## Protein changes in human HFFF-TERT fibroblasts 2 h after modified vaccinia Ankara infection

Modified vaccinia Ankara (MVA) is an attenuated vaccinia virus that expresses its genes in human cells but cannot complete replication. Telomerase-immortalised human foreskin fibroblasts were infected at a multiplicity of 5 for 2 h and compared with mock-infected cells harvested at 12 h.

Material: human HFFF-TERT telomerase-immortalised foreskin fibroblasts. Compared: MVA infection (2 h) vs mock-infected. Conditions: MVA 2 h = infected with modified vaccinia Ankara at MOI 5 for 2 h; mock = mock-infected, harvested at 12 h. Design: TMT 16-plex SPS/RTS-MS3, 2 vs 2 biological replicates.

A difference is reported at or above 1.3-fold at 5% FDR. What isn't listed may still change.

Of 5593 proteins compared, 69 were higher and 3 lower in “MVA 2 h” than in “mock”.

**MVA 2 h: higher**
Symbol	Name	Fold change	Same direction in	q
MVA153	30 kDa secreted glycoprotein	42-fold	2/2	0.004
ACAM3000_MVA_052	Protein E5	41-fold	2/2	0.002
MVA074	Putative 49.8k protein	23-fold	2/2	0.02
MVA186R	Ankyrin repeat protein B18	20-fold	2/2	0.005
OPG047	Immune evasion protein OPG047	19-fold	2/2	0.03
OPG084	RNA helicase NPH-II	15-fold	2/2	0.009
OPG099	Entry-fusion complex associated protein OPG095	15-fold	2/2	0.008
MVA115	39kDa core protein	15-fold	2/2	0.002
ACAM3000_MVA_176	Soluble interferon-gamma receptor-like	14-fold	2/2	0.009
MVA021	Alpha-amanitin sensitive protein	13-fold	2/2	0.009
MVA046	Protein F16	13-fold	2/2	0.008
MVA185	Putative 39.6k protein	13-fold	2/2	0.05
MVA083	25 kDa major core protein	12-fold	2/2	0.002
MVA114	Major core protein 4b	11-fold	2/2	0.003
ACAM3000_MVA_085	Virion protein	11-fold	2/2	0.04
OPG080	Ribonucleoside-diphosphate reductase large subunit	11-fold	2/2	0.01
RPO132	DNA-directed RNA polymerase 133 kDa polypeptide	11-fold	2/2	0.002
OPG050	Protein OPG050	10-fold	2/2	0.007
MVA095	Late gene transcription factor VLTF-4	10-fold	2/2	0.006
MVA159	Putative 27.6k protein	10-fold	2/2	0.006
ACAM3000_MVA_059	CPXV078 protein	10-fold	2/2	0.005
OPG090	DNA-directed RNA polymerase 7 kDa subunit	10-fold	2/2	0.04
MVA068	Topoisomerase II	10-fold	2/2	0.004
MVA142	Putative 14.4k protein	9.8-fold	2/2	0.04
OPG174	3 beta-hydroxysteroid dehydrogenase/Delta 5-->4-isomerase	9.6-fold	2/2	0.002
MVA154R	Profilin	9.5-fold	2/2	0.02
MVA050	Double-stranded RNA binding protein	8.7-fold	2/2	0.002
OPG027	Interferon antagonist OPG027	8.7-fold	2/2	0.007
OPG066	DNA-directed RNA polymerase 30 kDa polypeptide	8.5-fold	2/2	0.03
ACAM3000_MVA_121	Major core protein 4a precursor	8.4-fold	2/2	0.002
MVA036	Protein F7	8.4-fold	2/2	0.04
ACAM3000_MVA_187	IFN-alpha/beta-receptor-like secreted glycoprotein	8.2-fold	2/2	0.03
MVA008	Interleukin-18-binding protein	8.1-fold	2/2	0.003
MVA091	Protein tyrosine/serin phosphatase	7.8-fold	2/2	0.03
TOP1	DNA topoisomerase 1B	7.6-fold	2/2	0.02
MVA053	Expressed protein with predicted Mr of 66,700	7.2-fold	2/2	0.03
MVA064	30k DNA binding phosphoprotein	7.2-fold	2/2	0.02
MVA019	Putative 18.2k protein	6.7-fold	2/2	0.007
MVA047	11k DNA binding phosphoprotein	6.4-fold	2/2	0.01
MVA148	Putative 29.8k protein	6.1-fold	2/2	0.04
VITF3L	Intermediate transcription factor 3 large subunit	6-fold	2/2	0.05
OPG105	DNA-directed RNA polymerase 147 kDa polypeptide	6-fold	2/2	0.005
OPG019	Pro-vaccinia growth factor	5.8-fold	2/2	0.04
TMK	Thymidylate kinase	5.6-fold	2/2	0.02
OPG113	mRNA-capping enzyme catalytic subunit	5.5-fold	2/2	0.003
MVA037	IActA-like proline repeat-containing protein	5.4-fold	2/2	0.01
OPG133	Early transcription factor 82 kDa subunit	5.3-fold	2/2	0.03
MVA109L	mRNA-capping enzyme regulatory subunit	5.1-fold	2/2	0.01
RPO35	DNA-directed RNA polymerase 35 kDa subunit	5.1-fold	2/2	0.006
OPG056	Protein OPG056	4.9-fold	2/2	0.007
OPG118	Early transcription factor 70 kDa subunit	4.8-fold	2/2	0.01
MVA127L	Virion membrane protein A16	4.8-fold	2/2	0.02
MVA145	EEV glycoprotein	4.8-fold	2/2	0.009
OPG185	Protein OPG185	4.8-fold	2/2	0.009
OPG046	Deoxyuridine 5'-triphosphate nucleotidohydrolase	4.7-fold	2/2	0.03
MVA138	14k membrane protein	4.7-fold	2/2	0.02
MVA077L	Assembly protein G7	4.6-fold	2/2	0.007
MVA132R	DNA polymerase processivity factor component A20	4.2-fold	2/2	0.02
MVA156	Putative 8.8k protein	4.2-fold	2/2	0.04
MVA102	Primase D5	3.9-fold	2/2	0.02
MVA113	Putative 8.9k protein	3.9-fold	2/2	0.05
OPG102	Cap-specific mRNA (nucleoside-2'-O-)-methyltransferase	3.8-fold	2/2	0.008
OPG071	DNA polymerase	3.6-fold	2/2	0.01
OPG040	Superinfection exclusion protein	3.4-fold	2/2	0.009
OPG115	Core protein OPG115	3.3-fold	2/2	0.01
MVA129R	Transcript termination protein A18	3-fold	2/2	0.009
OPG180	DNA ligase	2.8-fold	2/2	0.04
MVA057	Sulfhydryl oxidase	2.7-fold	2/2	0.03
OPG138	25 kDa core protein OPG138	1.8-fold	2/2	0.04

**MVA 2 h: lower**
Gene	Protein	Fold change	Same direction in	q
TIMP1	Metalloproteinase inhibitor 1	3-fold	2/2	0.03
IGFBP7	Insulin-like growth factor-binding protein 7	1.9-fold	2/2	0.05
LUM	Lumican	1.7-fold	2/2	0.03

The largest increases are viral proteins, many of them virion core and structural components that are probably carried in by the incoming particles. Their fold changes are measured against background signal in uninfected cells, so the magnitudes are not meaningful. Among host proteins, the secreted fibroblast proteins TIMP1, IGFBP7 and lumican are lower.